H3-3A, Histone H3.3, Bos taurus

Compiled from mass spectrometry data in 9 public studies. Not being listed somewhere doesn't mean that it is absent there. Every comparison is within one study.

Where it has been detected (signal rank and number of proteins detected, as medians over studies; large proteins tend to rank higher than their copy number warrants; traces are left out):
* peripheral blood lymphocytes; no. 2 of 1900 (1 study)
* granulosa cells; no. 21 of 4100 (1 study)
* myoblasts; no. 85 of 4800 (1 study)
* sperm; no. 380 of 2500 (1 study)
* MDBK cells (Bos taurus with Caprine alphaherpesvirus 1); no. 820 of 3100 (1 study)
* MDBK cells; no. 910 of 3100 (1 study)
* soft palate epithelial cells (Bos taurus with Foot-and-mouth disease virus); no. 1100 of 2400 (1 study)

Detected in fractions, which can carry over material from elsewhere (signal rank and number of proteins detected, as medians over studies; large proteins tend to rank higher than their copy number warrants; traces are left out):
* liver, membranes; no. 11 of 1000 (1 study)
* endometrium, decellularized extracellular matrix; no. 21 of 1900 (1 study)
* ovarian cortex, decellularized extracellular matrix; no. 29 of 1900 (1 study)
* ovarian medulla, decellularized extracellular matrix; no. 40 of 2200 (1 study)
* oviduct, decellularized extracellular matrix; no. 50 of 2500 (1 study)
* bone, guanidine HCl extract; no. 57 of 620 (1 study)
* bone, hydroxylamine extract of residue; no. 41 of 290 (1 study)
* bone, hydroxylamine extract; no. 50 of 410 (1 study)